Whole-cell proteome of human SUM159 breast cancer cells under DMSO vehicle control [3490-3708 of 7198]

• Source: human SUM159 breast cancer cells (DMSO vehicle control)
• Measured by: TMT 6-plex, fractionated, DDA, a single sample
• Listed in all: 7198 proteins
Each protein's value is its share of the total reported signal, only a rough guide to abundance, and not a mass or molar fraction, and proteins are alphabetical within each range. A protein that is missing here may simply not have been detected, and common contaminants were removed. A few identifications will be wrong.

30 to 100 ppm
• sn-1-specific diacylglycerol lipase ABHD11 (ABHD11)
• Acyl-CoA dehydrogenase family member 11 (ACAD11)
• Peroxisomal acyl-coenzyme A oxidase 3 (ACOX3)
• Acetyl-coenzyme A synthetase, cytoplasmic (ACSS2)
• Anthrax toxin receptor 2 (ANTXR2)
• Methylthioribulose-1-phosphate dehydratase (APIP)
• ADP-ribosylation factor-like protein 2 (ARL2)
• ATP synthase mitochondrial F1 complex assembly factor 1 (ATPAF1)
• B-cell lymphoma/leukemia 10 (BCL10)
• UPF0690 protein C1orf52 (C1orf52)
• Caskin-2 (CASKIN2)
• Coiled-coil domain-containing protein 22 (CCDC22)
• Coiled-coil domain-containing protein 9 (CCDC9)
• Coiled-coil domain-containing protein 93 (CCDC93)
• Cell division cycle-associated protein 3 (CDCA3)
• Cyclin-dependent kinase 4 (CDK4)
• Major centromere autoantigen B (CENPB)
• Centrosomal protein of 135 kDa (CEP135)
• Centrosomal protein of 290 kDa (CEP290)
• H(+)/Cl(-) exchange transporter 7 (CLCN7)
• N-acylneuraminate cytidylyltransferase (CMAS)
• CCR4-NOT transcription complex subunit 7 (CNOT7)
• Coatomer subunit zeta-1 (COPZ1)
• Cytochrome c oxidase subunit 7C, mitochondrial (COX7C)
• Cyclic AMP-responsive element-binding protein 1 (CREB1)
• Transcriptional repressor CTCF (CTCF)
• Alpha-catulin (CTNNAL1)
• NADH-cytochrome b5 reductase 1 (CYB5R1)
• DCN1-like protein 3 (DCUN1D3)
• DET1- and DDB1-associated protein 1 (DDA1)
• Microprocessor complex subunit DGCR8 (DGCR8)
• Delta(24)-sterol reductase (DHCR24)
• Dehydrogenase/reductase SDR family member 4 (DHRS4)
• Endoribonuclease Dicer (DICER1)
• Dynein heavy chain 8, axonemal (DNAH8)
• DnaJ homolog subfamily C member 15 (DNAJC15)
• DnaJ homolog subfamily C member 17 (DNAJC17)
• Protein DPCD (DPCD)
• Dipeptidyl peptidase 2 (DPP7)
• Mitochondrial GTPase 1 (E9PI62)
• Egl nine homolog 1 (EGLN1)
• RNA polymerase II elongation factor ELL2 (ELL2)
• ER membrane protein complex subunit 8 (EMC8)
• Mitochondrial enolase superfamily member 1 (ENOSF1)
• (Bos taurus) similar to C4b-binding protein alpha chain (ENSEMBL:ENSBTAP00000034412)
• GTPase Era, mitochondrial (ERAL1)
• Splicing factor ESS-2 homolog (ESS2)
• Exosome complex component RRP41 (EXOSC4)
• Tissue factor (F3)
• Protein FAM107B (FAM107B)
• Serine protease FAM111A (FAM111A)
• Protein FAM210A (FAM210A)
• Fermitin family homolog 1 (FERMT1)
• Peptidyl-prolyl cis-trans isomerase FKBP1A (FKBP1A)
• Peptidyl-prolyl cis-trans isomerase FKBP7 (FKBP7)
• Ketosamine-3-kinase (FN3KRP)
• tRNA (cytidine(32)/guanosine(34)-2'-O)-methyltransferase (FTSJ1)
• UAP56-interacting factor (FYTTD1)
• Glutamate--cysteine ligase catalytic subunit (GCLC)
• GRINL1A combined protein 15 (GCOM1)
• Gem-associated protein 4 (GEMIN4)
• Ribosome-releasing factor 2, mitochondrial (GFM2)
• Gap junction alpha-1 protein (GJA1)
• Beta-galactosidase (GLB1)
• Guanine nucleotide-binding protein subunit alpha-11 (GNA11)
• Guanine nucleotide-binding protein subunit beta-4 (GNB4)
• Bifunctional UDP-N-acetylglucosamine 2-epimerase/N-acetylmannosamine kinase (GNE)
• Glycerol-3-phosphate acyltransferase 3 (GPAT3)
• Glycogen synthase kinase-3 beta (GSK3B)
• General transcription factor 3C polypeptide 3 (GTF3C3)
• HEAT repeat-containing protein 5B (HEATR5B)
• Heme-binding protein 2 (HEBP2)
• Protein HGH1 homolog (HGH1)
• High mobility group protein 20A (HMG20A)
• Estradiol 17-beta-dehydrogenase 11 (HSD17B11)
• Little elongation complex subunit 2 (ICE2)
• Interferon-induced protein with tetratricopeptide repeats 5 (IFIT5)
• Interferon-related developmental regulator 2 (IFRD2)
• NF-kappa-B essential modulator (IKBKG)
• Integrator complex subunit 12 (INTS12)
• Integrator complex subunit 4 (INTS4)
• Integrator complex subunit 9 (INTS9)
• Inositol 1,4,5-trisphosphate receptor-interacting protein (ITPRIP)
• Transcription factor JunB (JUNB)
• 3-ketodihydrosphingosine reductase (KDSR)
• Kinesin-like protein KIF18B (KIF18B)
• Histone-lysine N-methyltransferase 2D (KMT2D)
• Importin subunit alpha-5 (KPNA1)
• Galectin-3 (LGALS3)
• DNA ligase 4 (LIG4)
• Acyl-protein thioesterase 1 (LYPLA1)
• Alpha-mannosidase 2 (MAN2A1)
• Mitogen-activated protein kinase 14 (MAPK14)
• Malonyl-CoA-acyl carrier protein transacylase, mitochondrial (MCAT)
• Mediator of RNA polymerase II transcription subunit 23 (MED23)
• Mitofusin-1 (MFN1)
• Microsomal glutathione S-transferase 3 (MGST3)
• Multiple inositol polyphosphate phosphatase 1 (MINPP1)
• E3 ubiquitin-protein ligase makorin-2 (MKRN2)
• MMAA protein (MMAA)
• MMS19 nucleotide excision repair protein homolog (MMS19)
• CDK-activating kinase assembly factor MAT1 (MNAT1)
• Motile sperm domain-containing protein 2 (MOSPD2)
• Large ribosomal subunit protein bL21m (MRPL21)
• 39S ribosomal protein L22, mitochondrial (MRPL22)
• Large ribosomal subunit protein bL27m (MRPL27)
• Large ribosomal subunit protein uL30m (MRPL30)
• Large ribosomal subunit protein uL4m (MRPL4)
• Large ribosomal subunit protein mL43 (MRPL43)
• Large ribosomal subunit protein mL48 (MRPL48)
• Small ribosomal subunit protein bS21m (MRPS21)
• Large ribosomal subunit protein mL65 (MRPS30)
• Protein misato homolog 1 (MSTO1)
• Metastasis-associated protein MTA3 (MTA3)
• Microtubule cross-linking factor 1 (MTCL1)
• Phosphatidylinositol-3,5-bisphosphate 3-phosphatase MTMR2 (MTMR2)
• N-alpha-acetyltransferase 35, NatC auxiliary subunit (NAA35)
• Asparaginyl-tRNA synthetase (NARS2)
• Nuclear receptor coactivator 5 (NCOA5)
• Protein NDRG1 (NDRG1)
• NADH dehydrogenase [ubiquinone] 1 alpha subcomplex subunit 10, mitochondrial (NDUFA10)
• NADH dehydrogenase [ubiquinone] 1 alpha subcomplex subunit 5 (NDUFA5)
• Complex I intermediate-associated protein 30, mitochondrial (NDUFAF1)
• NADH dehydrogenase [ubiquinone] iron-sulfur protein 4, mitochondrial (NDUFS4)
• Nuclear factor related to kappa-B-binding protein (NFRKB)
• 28S rRNA (cytosine-C(5))-methyltransferase (NSUN5)
• tRNA (cytosine(72)-C(5))-methyltransferase NSUN6 (NSUN6)
• Inositol polyphosphate 5-phosphatase OCRL (OCRL)
• Oxysterol-binding protein-related protein 11 (OSBPL11)
• Oxidoreductase NAD-binding domain-containing protein 1 (OXNAD1)
• 3-oxoacyl-[acyl-carrier-protein] synthase, mitochondrial (OXSM)
• Pannexin-1 (PANX1)
• Protein PAXX (PAXX)
• 14 kDa phosphohistidine phosphatase (PHPT1)
• Peptidyl-prolyl cis-trans isomerase NIMA-interacting 4 (PIN4)
• DNA-directed RNA polymerases I, II, and III subunit RPABC1 (POLR2E)
• DNA-directed RNA polymerase II subunit RPB11-b2 (POLR2J3)
• Proteasome maturation protein (POMP)
• Serine/threonine-protein phosphatase 2A regulatory subunit B'' subunit alpha (PPP2R3A)
• Serine/threonine-protein phosphatase 6 regulatory subunit 1 (PPP6R1)
• Proteasome subunit beta type-10 (PSMB10)
• Prostaglandin reductase 3 (PTGR3)
• Prostaglandin G/H synthase 1 (PTGS1)
• Receptor-type tyrosine-protein phosphatase alpha (PTPRA)
• Glutamyl-tRNA(Gln) amidotransferase subunit A, mitochondrial (QRSL1)
• Ras-related protein Rab-9A (RAB9A)
• Rab-like protein 3 (RABL3)
• Ral GTPase-activating protein subunit beta (RALGAPB)
• Ras-related protein Rap-1A (RAP1A)
• Recombining binding protein suppressor of hairless (RBPJ)
• Riboflavin kinase (RFK)
• Regulator of G-protein signaling 10 (RGS10)
• Ras and Rab interactor 1 (RIN1)
• Secretory carrier-associated membrane protein 2 (SCAMP2)
• Syndecan binding protein (Syntenin), isoform CRA_a (SDCBP)
• Protein transport protein Sec61 subunit beta (SEC61B)
• Protein sel-1 homolog 1 (SEL1L)
• Sentrin-specific protease 6 (SENP6)
• Serine hydroxymethyltransferase, cytosolic (SHMT1)
• Leucine-rich repeat protein SHOC-2 (SHOC2)
• NAD-dependent protein deacetylase sirtuin-1 (SIRT1)
• NAD-dependent protein deacylase sirtuin-5, mitochondrial (SIRT5)
• Mitochondrial dicarboxylate carrier (SLC25A10)
• ADP/ATP translocase 1 (SLC25A4)
• Acetyl-coenzyme A transporter 1 (SLC33A1)
• Sodium-coupled neutral amino acid transporter 1 (SLC38A1)
• Zinc transporter ZIP10 (SLC39A10)
• Metal cation symporter ZIP14 (SLC39A14)
• Sodium bicarbonate cotransporter 3 (SLC4A7)
• Structural maintenance of chromosomes protein 5 (SMC5)
• Putative small nuclear ribonucleoprotein G-like protein 15 (SNRPGP15)
• Beta-1-syntrophin (SNTB1)
• Sortilin (SORT1)
• Sp110 nuclear body protein (SP110)
• Squalene monooxygenase (SQLE)
• Protein SSXT (SS18)
• RNA polymerase II subunit A C-terminal domain phosphatase SSU72 (SSU72)
• Striatin-4 (STRN4)
• Syntaxin-10 (STX10)
• Small ubiquitin-related modifier 1 (SUMO1)
• Small ubiquitin-related modifier 3 (SUMO3)
• Transcription initiation factor TFIID subunit 4 (TAF4)
• Transcription initiation factor TFIID subunit 7 (TAF7)
• Testis-expressed protein 264 (TEX264)
• Trimethylguanosine synthase (TGS1)
• Probable tRNA(His) guanylyltransferase (THG1L)
• Nucleolysin TIAR (TIAL1)
• Protein TMED8 (TMED8)
• Transmembrane protein 106B (TMEM106B)
• Transmembrane protein 41B (TMEM41B)
• Trimethyllysine dioxygenase, mitochondrial (TMLHE)
• Thioredoxin-related transmembrane protein 4 (TMX4)
• Transportin-2 (TNPO2)
• Target of EGR1 protein 1 (TOE1)
• Toll-interacting protein (TOLLIP)
• Trophoblast glycoprotein (TPBG)
• TraB domain-containing protein (TRABD)
• TNF receptor-associated factor 2 (TRAF2)
• tRNA (adenine(58)-N(1))-methyltransferase, mitochondrial (TRMT61B)
• U5 small nuclear ribonucleoprotein TSSC4 (TSSC4)
• Ubiquitin-ribosomal protein eL40 fusion protein (UBA52)
• E3 ubiquitin-protein ligase UBR1 (UBR1)
• E3 ubiquitin-protein ligase UBR3 (UBR3)
• Ufm1-specific protease 2 (UFSP2)
• Ubiquitin carboxyl-terminal hydrolase 33 (USP33)
• rRNA-processing protein UTP23 homolog (UTP23)
• Intermembrane lipid transfer protein VPS13D (VPS13D)
• Vacuolar protein sorting-associated protein 33B (VPS33B)
• WD repeat and coiled-coil-containing protein (WDCP)
• WD repeat and FYVE domain-containing protein 1 (WDFY1)
• tRNA (guanine-N(7)-)-methyltransferase non-catalytic subunit WDR4 (WDR4)
• WD repeat, SAM and U-box domain-containing protein 1 (WDSUB1)
• WAS/WASL-interacting protein family member 1 (WIPF1)
• YTH domain-containing protein 1 (YTHDC1)
• Zinc finger MYM-type protein 2 (ZMYM2)
• Zinc finger protein 281 (ZNF281)
• Zinc finger protein 512 (ZNF512)
• Zinc finger protein 609 (ZNF609)
• Zinc-regulated GTPase metalloprotein activator 1B (ZNG1B)